# PF3D7_1111600 (Endonuclease/exonuclease/phosphatase family protein, putative), Plasmodium falciparum

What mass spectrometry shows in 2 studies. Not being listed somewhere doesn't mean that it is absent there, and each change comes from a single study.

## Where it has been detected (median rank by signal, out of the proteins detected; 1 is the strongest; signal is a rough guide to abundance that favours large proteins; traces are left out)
stage V gametocytes | rank 1200 of 2300 (1 study)
cultured cells | rank 2900 of 4200 (1 study)

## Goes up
DPL deletion vs wild type, day 6 [Plasmodium falciparum IGP2 gametocytes in cultured human red blood cells]: 1.7× (n=4)

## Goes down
GID1 knockout vs wild type [Plasmodium falciparum parasites in cultured human red blood cells, whole cell lysate]: 1.5× (n=5)
GID2 knockout vs wild type [Plasmodium falciparum parasites in cultured human red blood cells, whole cell lysate]: 2.3× (n=5)